## Toll-like receptor 13 (Tlr13), Mus musculus

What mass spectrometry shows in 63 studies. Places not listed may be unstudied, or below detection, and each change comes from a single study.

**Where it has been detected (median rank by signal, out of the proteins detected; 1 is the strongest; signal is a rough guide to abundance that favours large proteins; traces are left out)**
preosteoclasts; rank 740 of 5600 (1 study)
2-cell embryo; rank 390 of 1500 (1 study)
1-cell embryo; rank 420 of 1500 (1 study)
bone marrow-derived macrophages; rank 900 of 4300 (12 studies, middle half 780 to 1300)
metaphase II oocytes; rank 630 of 1600 (1 study)
4-cell embryo; rank 630 of 1400 (1 study)
thymus; rank 1300 of 5700 (2 studies, 660 to 1900)
8-cell embryo; rank 620 of 1300 (2 studies, 580 to 660)
bone marrow-derived macrophages (Mus musculus with Mycobacterium avium); rank 890 of 2100 (1 study)
Hoxb8-derived macrophages; rank 1500 of 5100 (2 studies, 1100 to 2000)
spinal cord macrophages; rank 2000 of 8400 (1 study)
J774A.1 cells; rank 1700 of 5900 (1 study)
cultured microglia; rank 1900 of 7000 (1 study)
immortalized bone marrow-derived macrophages; rank 1500 of 4400 (5 studies, 820 to 3100)
blood myeloid cells; rank 1800 of 6000 (1 study)
Hoxb8-derived neutrophils; rank 1500 of 3900 (1 study)
pelvis; rank 2000 of 6100 (1 study)
blastocyst; rank 1200 of 2000 (1 study)
bone marrow-derived dendritic cells; rank 1400 of 2600 (1 study)
microglia; rank 2100 of 6100 (8 studies, middle half 1700 to 3600)
morula; rank 1100 of 1600 (1 study)
frontal cortex; rank 1800 of 4200 (1 study)
femur; rank 2200 of 6200 (1 study)
IMG microglial cells; rank 2500 of 7700 (2 studies, 1800 to 3200)
bone marrow-derived dendritic cells (Mus musculus with Murine coronavirus); rank 1500 of 2600 (1 study)
spleen; rank 2800 of 8100 (3 studies, 1900 to 3700)
forearm bone; rank 2500 of 6400 (1 study)
intestinal organoids; rank 1700 of 2700 (1 study)
N9 microglia; rank 2700 of 6300 (1 study)
synovial fluid cells; rank 2100 of 3100 (1 study)
calvaria; rank 2700 of 4600 (1 study)
embryonic stem cells; rank 3400 of 6600 (2 studies, 2500 to 4400)
BV-2 cells; rank 3400 of 6200 (3 studies, 3100 to 4000)
bone marrow neutrophils; rank 2800 of 4200 (1 study)
alveolar macrophages; rank 2800 of 4000 (1 study)
RAW264.7 cells; rank 3300 of 5500 (2 studies, 3200 to 3300)
peritoneal macrophages; rank 3700 of 6800 (1 study)
lung neutrophils; rank 2900 of 4200 (1 study)
splenic red pulp macrophages; rank 3600 of 6400 (1 study)
lung tumor; rank 3600 of 5500 (1 study)
gonadal white adipocytes; rank 4400 of 7600 (1 study)
cerebral cortex; rank 4400 of 6800 (1 study)

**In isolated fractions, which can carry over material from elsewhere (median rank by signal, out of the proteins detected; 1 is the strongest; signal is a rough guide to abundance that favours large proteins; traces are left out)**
bone marrow-derived macrophages, phagosomes; rank 190 of 2100 (1 study)
J774 macrophages, light membranes; rank 420 of 3100 (1 study)
bone marrow, membranes; rank 1200 of 8500 (1 study)

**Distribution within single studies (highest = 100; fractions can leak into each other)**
cultured microglia 100, BV-2 cells 24, microglia 11

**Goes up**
Compound 27 Elovl1 inhibitor (5 days) vs vehicle [cytoplasmic fraction of bone marrow cells from INR leukemic mice co-cultured with bone marrow endothelial cells]: 1.9x (n=3)
Compound 27 Elovl1 inhibitor (7 days) vs vehicle [membrane fraction of bone marrow cells from INR leukemic mice co-cultured with bone marrow endothelial cells]: 2.2x (n=3)
day 4 neutrophils vs day 0 progenitors, control cells [neutrophils differentiated from mouse Hoxb8 cells for 4 days vs mouse Hoxb8 cell-derived progenitors, before differentiation]: quantified only in d4 control (n=3)
CDAHFD vs regular chow [liver of mice]: quantified only in CDAHFD (n=6)
C26 tumour-bearing cachexia vs PBS control, both vehicle-treated [liver of adult male CD2F1 mice]: 2x (n=4)

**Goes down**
CCDC134 knockout vs control sgRen [Hoxb8-immortalized myeloid progenitors from C57BL/6 mice differentiated into macrophages in culture]: 4.5x (n=4)
LPS (24 h) vs untreated, in wild type cells [immortalized adult-derived mouse microglial (IMG) cells]: 1.8x (n=3)
LPS (24 h) vs untreated, in Kdm5b knockout cells [immortalized adult-derived mouse microglial (IMG) cells]: 1.7x (n=3)
Pam3CSK4 priming then transfected Kdo2-lipid A vs untreated [immortalized bone-marrow-derived macrophages from mice]: 3.3x (n=3)
LPS (24 h) vs untreated [immortalized mouse macrophages (wild type)]: 5.5x (n=3)
LPS (24 h) vs untreated, in MARCKS knockout cells [immortalized mouse macrophages with CRISPR MARCKS knockout]: 4.7x (n=3)
IFN-γ and LPS (24 h) vs untreated [mouse RAW264.7 macrophage cell line]: 3.8x (n=3, technical repeats)
Pkp2 conditional knockout vs control [right ventricle of mice]: 1.5x (n=5)

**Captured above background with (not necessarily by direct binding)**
HRP-coated E. coli phagosome labeling vs unlabeled E. coli control [phagosome lumen proximity-labeling pull-downs from immortalized mouse bone marrow-derived macrophages]: quantified only in HRP E. coli (n=3)

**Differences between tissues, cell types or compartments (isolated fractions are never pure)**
Lgr5-high cells vs Lgr5-low cells [Mus musculus]: 3.9x higher (n=12)